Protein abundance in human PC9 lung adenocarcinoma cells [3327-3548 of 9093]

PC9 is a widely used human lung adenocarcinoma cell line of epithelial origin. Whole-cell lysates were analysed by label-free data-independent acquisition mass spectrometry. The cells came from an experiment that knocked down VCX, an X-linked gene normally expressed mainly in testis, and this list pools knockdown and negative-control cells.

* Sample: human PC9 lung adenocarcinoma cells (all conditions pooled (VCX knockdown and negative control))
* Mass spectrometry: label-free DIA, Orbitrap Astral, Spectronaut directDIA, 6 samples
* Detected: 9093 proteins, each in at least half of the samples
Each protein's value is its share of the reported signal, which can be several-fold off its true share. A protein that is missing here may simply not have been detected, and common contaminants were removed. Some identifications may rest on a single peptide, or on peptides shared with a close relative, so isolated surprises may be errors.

{"rank": 3327, "id": 295148109, "protein name": "intraflagellar transport protein 27 homolog isoform 1", "abundance (ppm)": 47}
{"rank": 3328, "id": 262205273, "protein name": "translation initiation factor eIF-2B subunit gamma isoform 2", "abundance (ppm)": 47}
{"rank": 3329, "id": 63055057, "protein name": "beta-actin-like protein 2", "abundance (ppm)": 47}
{"rank": 3330, "id": 20149709, "protein name": "heterogeneous nuclear ribonucleoprotein L-like isoform 1", "abundance (ppm)": 47}
{"rank": 3331, "id": 20127652, "protein name": "presenilins-associated rhomboid-like protein, mitochondrial isoform 1 preproprotein", "abundance (ppm)": 47}
{"rank": 3332, "id": 21040257, "protein name": "probable tRNA pseudouridine synthase 1", "abundance (ppm)": 46}
{"rank": 3333, "id": 41872533, "protein name": "neuropilin-2 isoform 2 precursor", "abundance (ppm)": 46}
{"rank": 3334, "id": 21361499, "protein name": "sentrin-specific protease 3", "abundance (ppm)": 46}
{"rank": 3335, "id": 31543091, "protein name": "protein MAK16 homolog", "abundance (ppm)": 46}
{"rank": 3336, "id": 89191848, "protein name": "protein YIF1B isoform 5", "abundance (ppm)": 46}
{"rank": 3337, "id": 166235186, "protein name": "methylthioribulose-1-phosphate dehydratase", "abundance (ppm)": 46}
{"rank": 3338, "id": 16950607, "protein name": "39S ribosomal protein L51, mitochondrial", "abundance (ppm)": 46}
{"rank": 3339, "id": 194239664, "protein name": "SHC-transforming protein 1 isoform 3", "abundance (ppm)": 46}
{"rank": 3340, "id": 23097240, "protein name": "leucine-rich repeat and WD repeat-containing protein 1", "abundance (ppm)": 46}
{"rank": 3341, "id": 7662018, "protein name": "PHD finger protein 3", "abundance (ppm)": 46}
{"rank": 3342, "id": 40316939, "protein name": "5-aminolevulinate synthase, nonspecific, mitochondrial precursor", "abundance (ppm)": 46}
{"rank": 3343, "id": 45643123, "protein name": "nuclear valosin-containing protein-like isoform 1", "abundance (ppm)": 46}
{"rank": 3344, "id": 6912540, "protein name": "cytosolic Fe-S cluster assembly factor NUBP2", "abundance (ppm)": 46}
{"rank": 3345, "id": 37620181, "protein name": "probable E3 ubiquitin-protein ligase HERC4 isoform b", "abundance (ppm)": 46}
{"rank": 3346, "id": 187960100, "protein name": "ubiquitin-protein ligase E3C", "abundance (ppm)": 46}
{"rank": 3347, "id": 55769533, "protein name": "PRKC apoptosis WT1 regulator protein", "abundance (ppm)": 46}
{"rank": 3348, "id": 42558252, "protein name": "coiled-coil-helix-coiled-coil-helix domain-containing protein 1", "abundance (ppm)": 46}
{"rank": 3349, "id": 4504809, "protein name": "transcription factor jun-B", "abundance (ppm)": 46}
{"rank": 3350, "id": 6681762, "protein name": "general transcription factor IIH subunit 2", "abundance (ppm)": 46}
{"rank": 3351, "id": 92091604, "protein name": "UDP-GlcNAc:betaGal beta-1,3-N-acetylglucosaminyltransferase 3", "abundance (ppm)": 46}
{"rank": 3352, "id": 5453780, "protein name": "nuclear transcription factor Y subunit beta", "abundance (ppm)": 46}
{"rank": 3353, "id": 48928056, "protein name": "heat shock 70 kDa protein 13 precursor", "abundance (ppm)": 46}
{"rank": 3354, "id": 33469964, "protein name": "SURP and G-patch domain-containing protein 1", "abundance (ppm)": 46}
{"rank": 3355, "id": 190014627, "protein name": "promethin", "abundance (ppm)": 46}
{"rank": 3356, "id": 31542325, "protein name": "peroxisomal carnitine O-octanoyltransferase isoform 2", "abundance (ppm)": 46}
{"rank": 3357, "id": 21359945, "protein name": "condensin complex subunit 3", "abundance (ppm)": 46}
{"rank": 3358, "id": 45356151, "protein name": "condensin-2 complex subunit D3", "abundance (ppm)": 46}
{"rank": 3359, "id": 13491168, "protein name": "pumilio homolog 2", "abundance (ppm)": 46}
{"rank": 3360, "id": 304555614, "protein name": "BRCA1-associated ATM activator 1", "abundance (ppm)": 46}
{"rank": 3361, "id": 217272861, "protein name": "prolyl 4-hydroxylase subunit alpha-2 isoform 2 precursor", "abundance (ppm)": 46}
{"rank": 3362, "id": 22748937, "protein name": "exportin-5", "abundance (ppm)": 46}
{"rank": 3363, "id": 18765709, "protein name": "inositol polyphosphate 5-phosphatase K isoform 1", "abundance (ppm)": 46}
{"rank": 3364, "id": 21361633, "protein name": "leucine-rich repeat-containing protein 40", "abundance (ppm)": 46}
{"rank": 3365, "id": 118572611, "protein name": "cytosolic Fe-S cluster assembly factor NUBP1 isoform 1", "abundance (ppm)": 46}
{"rank": 3366, "id": 91176325, "protein name": "bromodomain adjacent to zinc finger domain protein 2A", "abundance (ppm)": 46}
{"rank": 3367, "id": 110225351, "protein name": "protein diaphanous homolog 3 isoform a", "abundance (ppm)": 46}
{"rank": 3368, "id": 214010181, "protein name": "amyloid-like protein 2 isoform 2 precursor", "abundance (ppm)": 46}
{"rank": 3369, "id": 21536400, "protein name": "myc box-dependent-interacting protein 1 isoform 1", "abundance (ppm)": 46}
{"rank": 3370, "id": 34808710, "protein name": "folate transporter 1 isoform 1", "abundance (ppm)": 46}
{"rank": 3371, "id": 53759107, "protein name": "argininosuccinate synthase", "abundance (ppm)": 46}
{"rank": 3372, "id": 291084629, "protein name": "60 kDa SS-A/Ro ribonucleoprotein isoform 2", "abundance (ppm)": 46}
{"rank": 3373, "id": 16579828, "protein name": "E3 ubiquitin-protein ligase ZFP91 isoform 1", "abundance (ppm)": 46}
{"rank": 3374, "id": 115392150, "protein name": "protein FAM83G", "abundance (ppm)": 46}
{"rank": 3375, "id": 38027923, "protein name": "COP9 signalosome complex subunit 5", "abundance (ppm)": 46}
{"rank": 3376, "id": 222831590, "protein name": "glutamyl-tRNA(Gln) amidotransferase subunit A, mitochondrial", "abundance (ppm)": 46}
{"rank": 3377, "id": 209969832, "protein name": "FAST kinase domain-containing protein 2", "abundance (ppm)": 46}
{"rank": 3378, "id": 402794126, "protein name": "poly(U)-binding-splicing factor PUF60 isoform e", "abundance (ppm)": 45}
{"rank": 3379, "id": 25777730, "protein name": "aldehyde dehydrogenase X, mitochondrial precursor", "abundance (ppm)": 45}
{"rank": 3380, "id": 115430241, "protein name": "N-terminal kinase-like protein isoform A", "abundance (ppm)": 45}
{"rank": 3381, "id": 371123235, "protein name": "5-methylcytosine rRNA methyltransferase NSUN4 isoform b", "abundance (ppm)": 45}
{"rank": 3382, "id": 45505147, "protein name": "protein Njmu-R1", "abundance (ppm)": 45}
{"rank": 3383, "id": 42544193, "protein name": "galectin-8 isoform a", "abundance (ppm)": 45}
{"rank": 3384, "id": 283837894, "protein name": "zinc finger MYM-type protein 3 isoform 2", "abundance (ppm)": 45}
{"rank": 3385, "id": 92859701, "protein name": "unconventional myosin-VI", "abundance (ppm)": 45}
{"rank": 3386, "id": 109948292, "protein name": "lisH domain and HEAT repeat-containing protein KIAA1468", "abundance (ppm)": 45}
{"rank": 3387, "id": 19923761, "protein name": "multiple inositol polyphosphate phosphatase 1 isoform 1 precursor", "abundance (ppm)": 45}
{"rank": 3388, "id": 23097250, "protein name": "TIP41-like protein isoform 1", "abundance (ppm)": 45}
{"rank": 3389, "id": 50959191, "protein name": "rho guanine nucleotide exchange factor 5", "abundance (ppm)": 45}
{"rank": 3390, "id": 28416946, "protein name": "unconventional myosin-XVIIIa isoform a", "abundance (ppm)": 45}
{"rank": 3391, "id": 205277392, "protein name": "dynactin subunit 1 isoform 3", "abundance (ppm)": 45}
{"rank": 3392, "id": 223718046, "protein name": "exocyst complex component 7 isoform 4", "abundance (ppm)": 45}
{"rank": 3393, "id": 22748979, "protein name": "transmembrane protein 199", "abundance (ppm)": 45}
{"rank": 3394, "id": 156151381, "protein name": "THO complex subunit 7 homolog", "abundance (ppm)": 45}
{"rank": 3395, "id": 296010873, "protein name": "exostosin-2 isoform 1", "abundance (ppm)": 45}
{"rank": 3396, "id": 164419758, "protein name": "bromodomain-containing protein 2 isoform 1", "abundance (ppm)": 45}
{"rank": 3397, "id": 40068512, "protein name": "plasma alpha-L-fucosidase precursor", "abundance (ppm)": 45}
{"rank": 3398, "id": 40316915, "protein name": "aminopeptidase B", "abundance (ppm)": 45}
{"rank": 3399, "id": 221316645, "protein name": "ubiquitin-associated domain-containing protein 2 isoform 1 precursor", "abundance (ppm)": 45}
{"rank": 3400, "id": 22749443, "protein name": "calcium uptake protein 2, mitochondrial", "abundance (ppm)": 45}
{"rank": 3401, "id": 7706111, "protein name": "CD320 antigen isoform 1 precursor", "abundance (ppm)": 45}
{"rank": 3402, "id": 100913202, "protein name": "probable ATP-dependent RNA helicase DDX11 isoform 1", "abundance (ppm)": 45}
{"rank": 3403, "id": 256773275, "protein name": "probable ATP-dependent RNA helicase DDX28", "abundance (ppm)": 45}
{"rank": 3404, "id": 21536476, "protein name": "diphthamide biosynthesis protein 2 isoform a", "abundance (ppm)": 45}
{"rank": 3405, "id": 93141047, "protein name": "collagen alpha-1(XII) chain long isoform precursor", "abundance (ppm)": 45}
{"rank": 3406, "id": 66932982, "protein name": "filamin-binding LIM protein 1 isoform a", "abundance (ppm)": 45}
{"rank": 3407, "id": 62912476, "protein name": "lethal(2) giant larvae protein homolog 1", "abundance (ppm)": 45}
{"rank": 3408, "id": 5174741, "protein name": "ubiquitin carboxyl-terminal hydrolase isozyme L3 isoform 2", "abundance (ppm)": 45}
{"rank": 3409, "id": 331284125, "protein name": "E1A-binding protein p400", "abundance (ppm)": 45}
{"rank": 3410, "id": 4503987, "protein name": "gamma-glutamyl hydrolase precursor", "abundance (ppm)": 45}
{"rank": 3411, "id": 116875844, "protein name": "phosphopantothenate--cysteine ligase isoform a", "abundance (ppm)": 45}
{"rank": 3412, "id": 4506651, "protein name": "60S ribosomal protein L36a-like", "abundance (ppm)": 45}
{"rank": 3413, "id": 123173772, "protein name": "tRNA (adenine(58)-N(1))-methyltransferase catalytic subunit TRMT61A", "abundance (ppm)": 45}
{"rank": 3414, "id": 66392146, "protein name": "phosphorylated adapter RNA export protein", "abundance (ppm)": 45}
{"rank": 3415, "id": 282398112, "protein name": "breast cancer anti-estrogen resistance protein 1 isoform 1", "abundance (ppm)": 45}
{"rank": 3416, "id": 221136781, "protein name": "S1 RNA-binding domain-containing protein 1", "abundance (ppm)": 45}
{"rank": 3417, "id": 239582767, "protein name": "protein phosphatase Slingshot homolog 3", "abundance (ppm)": 45}
{"rank": 3418, "id": 4506449, "protein name": "RNA-binding motif, single-stranded-interacting protein 2", "abundance (ppm)": 45}
{"rank": 3419, "id": 34147498, "protein name": "transmembrane protein 70, mitochondrial isoform a", "abundance (ppm)": 45}
{"rank": 3420, "id": 425876766, "protein name": "serpin B6 isoform c", "abundance (ppm)": 45}
{"rank": 3421, "id": 21361478, "protein name": "septin-6 isoform B", "abundance (ppm)": 45}
{"rank": 3422, "id": 7705431, "protein name": "translation machinery-associated protein 7", "abundance (ppm)": 45}
{"rank": 3423, "id": 147903302, "protein name": "MAP7 domain-containing protein 3 isoform 1", "abundance (ppm)": 45}
{"rank": 3424, "id": 4557541, "protein name": "torsin-1A precursor", "abundance (ppm)": 45}
{"rank": 3425, "id": 149192855, "protein name": "protein PRRC2B", "abundance (ppm)": 45}
{"rank": 3426, "id": 359751462, "protein name": "UDP-glucuronic acid decarboxylase 1 isoform 1", "abundance (ppm)": 45}
{"rank": 3427, "id": 4758148, "protein name": "DNA fragmentation factor subunit alpha isoform 1", "abundance (ppm)": 45}
{"rank": 3428, "id": 221219004, "protein name": "WD repeat-containing protein 74", "abundance (ppm)": 44}
{"rank": 3429, "id": 50513245, "protein name": "chromatin assembly factor 1 subunit A", "abundance (ppm)": 44}
{"rank": 3430, "id": 171916095, "protein name": "serine/threonine-protein phosphatase 4 regulatory subunit 3B isoform 1", "abundance (ppm)": 44}
{"rank": 3431, "id": 4506025, "protein name": "calcineurin subunit B type 1", "abundance (ppm)": 44}
{"rank": 3432, "id": 148596936, "protein name": "hypoxia-inducible factor 1-alpha inhibitor", "abundance (ppm)": 44}
{"rank": 3433, "id": 112789550, "protein name": "poly", "abundance (ppm)": 44}
{"rank": 3434, "id": 194394161, "protein name": "leucine-rich repeat-containing protein 57", "abundance (ppm)": 44}
{"rank": 3435, "id": 49472841, "protein name": "A-kinase anchor protein 8-like", "abundance (ppm)": 44}
{"rank": 3436, "id": 51317384, "protein name": "nucleoporin GLE1 isoform 1", "abundance (ppm)": 44}
{"rank": 3437, "id": 352962176, "protein name": "osteopontin isoform 5", "abundance (ppm)": 44}
{"rank": 3438, "id": 14790119, "protein name": "caspase-3 preproprotein", "abundance (ppm)": 44}
{"rank": 3439, "id": 37594471, "protein name": "3-hydroxyisobutyryl-CoA hydrolase, mitochondrial isoform 1 precursor", "abundance (ppm)": 44}
{"rank": 3440, "id": 112181295, "protein name": "xyloside xylosyltransferase 1", "abundance (ppm)": 44}
{"rank": 3441, "id": 167466198, "protein name": "intercellular adhesion molecule 1 precursor", "abundance (ppm)": 44}
{"rank": 3442, "id": 34485711, "protein name": "ras-related protein Rab-27A", "abundance (ppm)": 44}
{"rank": 3443, "id": 223941785, "protein name": "paired amphipathic helix protein Sin3a", "abundance (ppm)": 44}
{"rank": 3444, "id": 506327594, "protein name": "calcium-regulated heat stable protein 1", "abundance (ppm)": 44}
{"rank": 3445, "id": 148224884, "protein name": "phosphatidylglycerophosphatase and protein-tyrosine phosphatase 1 isoform 1", "abundance (ppm)": 44}
{"rank": 3446, "id": 5032031, "protein name": "RNA-binding protein 5", "abundance (ppm)": 44}
{"rank": 3447, "id": 122891870, "protein name": "melanoma inhibitory activity protein 3 precursor", "abundance (ppm)": 44}
{"rank": 3448, "id": 153251270, "protein name": "calcineurin-like phosphoesterase domain-containing protein 1 isoform a", "abundance (ppm)": 44}
{"rank": 3449, "id": 52145310, "protein name": "GDH/6PGL endoplasmic bifunctional protein precursor", "abundance (ppm)": 44}
{"rank": 3450, "id": 34761064, "protein name": "phosphatidylinositol 3-kinase catalytic subunit type 3", "abundance (ppm)": 44}
{"rank": 3451, "id": 7019477, "protein name": "serine protease HTRA2, mitochondrial isoform 1 preproprotein", "abundance (ppm)": 44}
{"rank": 3452, "id": 5032007, "protein name": "transcriptional activator protein Pur-alpha", "abundance (ppm)": 44}
{"rank": 3453, "id": 28212272, "protein name": "nucleolar protein 9", "abundance (ppm)": 44}
{"rank": 3454, "id": 27477109, "protein name": "E3 ubiquitin-protein ligase Itchy homolog isoform 2", "abundance (ppm)": 44}
{"rank": 3455, "id": 23111047, "protein name": "sorting nexin-5", "abundance (ppm)": 44}
{"rank": 3456, "id": 167830433, "protein name": "probable ATP-dependent RNA helicase DHX36 isoform 1", "abundance (ppm)": 44}
{"rank": 3457, "id": 166235163, "protein name": "nuclear fragile X mental retardation-interacting protein 1", "abundance (ppm)": 44}
{"rank": 3458, "id": 212274477, "protein name": "lanC-like protein 1", "abundance (ppm)": 44}
{"rank": 3459, "id": 8923380, "protein name": "probable tRNA threonylcarbamoyladenosine biosynthesis protein OSGEP", "abundance (ppm)": 44}
{"rank": 3460, "id": 21361861, "protein name": "Fanconi anemia group D2 protein isoform a", "abundance (ppm)": 44}
{"rank": 3461, "id": 189083851, "protein name": "lysosomal acid lipase/cholesteryl ester hydrolase precursor", "abundance (ppm)": 44}
{"rank": 3462, "id": 24432108, "protein name": "membrane cofactor protein isoform 4 precursor", "abundance (ppm)": 44}
{"rank": 3463, "id": 22749499, "protein name": "transmembrane protein 256 precursor", "abundance (ppm)": 44}
{"rank": 3464, "id": 33188445, "protein name": "microtubule-actin cross-linking factor 1", "abundance (ppm)": 44}
{"rank": 3465, "id": 12408649, "protein name": "DNA repair protein XRCC4 isoform 1", "abundance (ppm)": 44}
{"rank": 3466, "id": 153792536, "protein name": "ATPase family AAA domain-containing protein 2B isoform 1", "abundance (ppm)": 44}
{"rank": 3467, "id": 18104971, "protein name": "protein tyrosine phosphatase type IVA 2 isoform 1", "abundance (ppm)": 44}
{"rank": 3468, "id": 4557817, "protein name": "succinyl-CoA:3-ketoacid coenzyme A transferase 1, mitochondrial precursor", "abundance (ppm)": 44}
{"rank": 3469, "id": 13124770, "protein name": "vitamin K epoxide reductase complex subunit 1 isoform 1 precursor", "abundance (ppm)": 44}
{"rank": 3470, "id": 4759082, "protein name": "serum deprivation-response protein", "abundance (ppm)": 44}
{"rank": 3471, "id": 4503817, "protein name": "3-ketodihydrosphingosine reductase precursor", "abundance (ppm)": 44}
{"rank": 3472, "id": 27544939, "protein name": "protein BRICK1", "abundance (ppm)": 44}
{"rank": 3473, "id": 51317380, "protein name": "D-glucuronyl C5-epimerase", "abundance (ppm)": 44}
{"rank": 3474, "id": 16418441, "protein name": "deoxynucleotidyltransferase terminal-interacting protein 1", "abundance (ppm)": 44}
{"rank": 3475, "id": 118402580, "protein name": "cell division cycle protein 16 homolog", "abundance (ppm)": 44}
{"rank": 3476, "id": 41281911, "protein name": "coiled-coil domain-containing protein 50 long isoform", "abundance (ppm)": 44}
{"rank": 3477, "id": 302191611, "protein name": "cysteine and glycine-rich protein 1 isoform 3", "abundance (ppm)": 44}
{"rank": 3478, "id": 41281996, "protein name": "HEAT repeat-containing protein 3", "abundance (ppm)": 44}
{"rank": 3479, "id": 194306653, "protein name": "yorkie homolog isoform 1", "abundance (ppm)": 44}
{"rank": 3480, "id": 42741679, "protein name": "V-type proton ATPase 116 kDa subunit a isoform 2", "abundance (ppm)": 44}
{"rank": 3481, "id": 197276647, "protein name": "leucine-rich repeat flightless-interacting protein 2 isoform 3", "abundance (ppm)": 44}
{"rank": 3482, "id": 308193328, "protein name": "taperin", "abundance (ppm)": 44}
{"rank": 3483, "id": 62739179, "protein name": "rhotekin isoform a", "abundance (ppm)": 44}
{"rank": 3484, "id": 95089461, "protein name": "disks large homolog 5", "abundance (ppm)": 44}
{"rank": 3485, "id": 47419911, "protein name": "transcription intermediary factor 1-alpha isoform a", "abundance (ppm)": 44}
{"rank": 3486, "id": 47604944, "protein name": "SCY1-like protein 2", "abundance (ppm)": 44}
{"rank": 3487, "id": 22748653, "protein name": "arrestin domain-containing protein 1", "abundance (ppm)": 44}
{"rank": 3488, "id": 42476024, "protein name": "THUMP domain-containing protein 1", "abundance (ppm)": 44}
{"rank": 3489, "id": 24371248, "protein name": "FUN14 domain-containing protein 2", "abundance (ppm)": 44}
{"rank": 3490, "id": 133908623, "protein name": "protein kinase C iota type", "abundance (ppm)": 44}
{"rank": 3491, "id": 73532778, "protein name": "casein kinase I isoform gamma-3 isoform 1", "abundance (ppm)": 44}
{"rank": 3492, "id": 6006001, "protein name": "glutathione peroxidase 3 precursor", "abundance (ppm)": 44}
{"rank": 3493, "id": 197276664, "protein name": "cytosolic purine 5'-nucleotidase", "abundance (ppm)": 43}
{"rank": 3494, "id": 148746218, "protein name": "serine/threonine-protein kinase TAO3", "abundance (ppm)": 43}
{"rank": 3495, "id": 48928046, "protein name": "F-box/WD repeat-containing protein 11 isoform B", "abundance (ppm)": 43}
{"rank": 3496, "id": 122939165, "protein name": "nudC domain-containing protein 3", "abundance (ppm)": 43}
{"rank": 3497, "id": 170763500, "protein name": "protein SET isoform 1", "abundance (ppm)": 43}
{"rank": 3498, "id": 218505827, "protein name": "small kinetochore-associated protein isoform a", "abundance (ppm)": 43}
{"rank": 3499, "id": 218563756, "protein name": "sodium- and chloride-dependent creatine transporter 1 isoform 2", "abundance (ppm)": 43}
{"rank": 3500, "id": 40353761, "protein name": "BRCA1-A complex subunit BRE isoform 2", "abundance (ppm)": 43}
{"rank": 3501, "id": 4504195, "protein name": "transcription initiation factor IIE subunit beta", "abundance (ppm)": 43}
{"rank": 3502, "id": 289666784, "protein name": "MARVEL domain-containing protein 2 isoform 1", "abundance (ppm)": 43}
{"rank": 3503, "id": 24111250, "protein name": "guanine nucleotide-binding protein subunit alpha-13", "abundance (ppm)": 43}
{"rank": 3504, "id": 38570099, "protein name": "glutamine-rich protein 1", "abundance (ppm)": 43}
{"rank": 3505, "id": 110611233, "protein name": "collagen alpha-1(XVIII) chain isoform 2 precursor", "abundance (ppm)": 43}
{"rank": 3506, "id": 67782324, "protein name": "TGF-beta receptor type-2 isoform B precursor", "abundance (ppm)": 43}
{"rank": 3507, "id": 19923855, "protein name": "synapse-associated protein 1", "abundance (ppm)": 43}
{"rank": 3508, "id": 150010654, "protein name": "maestro heat-like repeat-containing protein family member 1 isoform 1", "abundance (ppm)": 43}
{"rank": 3509, "id": 209571523, "protein name": "dolichyldiphosphatase 1 isoform b", "abundance (ppm)": 43}
{"rank": 3510, "id": 28558969, "protein name": "mediator of RNA polymerase II transcription subunit 23 isoform b", "abundance (ppm)": 43}
{"rank": 3511, "id": 119372308, "protein name": "beta-galactosidase isoform a preproprotein", "abundance (ppm)": 43}
{"rank": 3512, "id": 157426887, "protein name": "dedicator of cytokinesis protein 6", "abundance (ppm)": 43}
{"rank": 3513, "id": 148746220, "protein name": "spermatogenesis-associated serine-rich protein 2", "abundance (ppm)": 43}
{"rank": 3514, "id": 8922764, "protein name": "MRG/MORF4L-binding protein", "abundance (ppm)": 43}
{"rank": 3515, "id": 29570798, "protein name": "amidophosphoribosyltransferase proprotein", "abundance (ppm)": 43}
{"rank": 3516, "id": 362999085, "protein name": "rho-related GTP-binding protein RhoE precursor", "abundance (ppm)": 43}
{"rank": 3517, "id": 281182404, "protein name": "gamma-taxilin isoform 1", "abundance (ppm)": 43}
{"rank": 3518, "id": 164519084, "protein name": "rab GTPase-activating protein 1", "abundance (ppm)": 43}
{"rank": 3519, "id": 4506217, "protein name": "26S proteasome non-ATPase regulatory subunit 10 isoform 1", "abundance (ppm)": 43}
{"rank": 3520, "id": 4506085, "protein name": "mitogen-activated protein kinase 13", "abundance (ppm)": 43}
{"rank": 3521, "id": 4502167, "protein name": "amyloid beta A4 protein isoform a precursor", "abundance (ppm)": 43}
{"rank": 3522, "id": 11559927, "protein name": "28S ribosomal protein S14, mitochondrial", "abundance (ppm)": 43}
{"rank": 3523, "id": 72534692, "protein name": "5'-nucleotidase domain-containing protein 3", "abundance (ppm)": 43}
{"rank": 3524, "id": 148746181, "protein name": "bax inhibitor 1 isoform 2", "abundance (ppm)": 43}
{"rank": 3525, "id": 20531765, "protein name": "SPRY domain-containing protein 7 isoform 1", "abundance (ppm)": 43}
{"rank": 3526, "id": 66528611, "protein name": "glucocorticoid receptor isoform alpha", "abundance (ppm)": 43}
{"rank": 3527, "id": 341865560, "protein name": "nucleolar and spindle-associated protein 1 isoform 4", "abundance (ppm)": 43}
{"rank": 3528, "id": 270288733, "protein name": "transmembrane protein 63A", "abundance (ppm)": 43}
{"rank": 3529, "id": 4504733, "protein name": "insulin receptor substrate 4", "abundance (ppm)": 43}
{"rank": 3530, "id": 36030883, "protein name": "DCN1-like protein 1", "abundance (ppm)": 43}
{"rank": 3531, "id": 110735431, "protein name": "kinesin light chain 1 isoform 2", "abundance (ppm)": 43}
{"rank": 3532, "id": 116875842, "protein name": "tRNA-splicing endonuclease subunit Sen34", "abundance (ppm)": 43}
{"rank": 3533, "id": 163838631, "protein name": "protein FAM208A isoform a", "abundance (ppm)": 43}
{"rank": 3534, "id": 93277070, "protein name": "RNA-binding protein 45", "abundance (ppm)": 43}
{"rank": 3535, "id": 153266841, "protein name": "beta-2-glycoprotein 1 precursor", "abundance (ppm)": 43}
{"rank": 3536, "id": 18378731, "protein name": "HMG box transcription factor BBX isoform 2", "abundance (ppm)": 43}
{"rank": 3537, "id": 5453908, "protein name": "phosphatidylinositol transfer protein alpha isoform", "abundance (ppm)": 43}
{"rank": 3538, "id": 4557269, "protein name": "adenylosuccinate lyase isoform a", "abundance (ppm)": 43}
{"rank": 3539, "id": 228480205, "protein name": "four and a half LIM domains protein 1 isoform 5", "abundance (ppm)": 43}
{"rank": 3540, "id": 13376751, "protein name": "proteasomal ATPase-associated factor 1 isoform 2", "abundance (ppm)": 42}
{"rank": 3541, "id": 311771665, "protein name": "POU domain, class 2, transcription factor 1 isoform 1", "abundance (ppm)": 42}
{"rank": 3542, "id": 109255245, "protein name": "serine/threonine-protein kinase 17A", "abundance (ppm)": 42}
{"rank": 3543, "id": 167001643, "protein name": "mevalonate kinase", "abundance (ppm)": 42}
{"rank": 3544, "id": 5453974, "protein name": "serine/threonine-protein kinase N2", "abundance (ppm)": 42}
{"rank": 3545, "id": 31881785, "protein name": "Hermansky-Pudlak syndrome 6 protein", "abundance (ppm)": 42}
{"rank": 3546, "id": 38146107, "protein name": "arginine/serine-rich coiled-coil protein 2", "abundance (ppm)": 42}
{"rank": 3547, "id": 4506357, "protein name": "myelin protein zero-like protein 1 isoform a precursor", "abundance (ppm)": 42}
{"rank": 3548, "id": 28872782, "protein name": "CDK5 regulatory subunit-associated protein 1 isoform a", "abundance (ppm)": 42}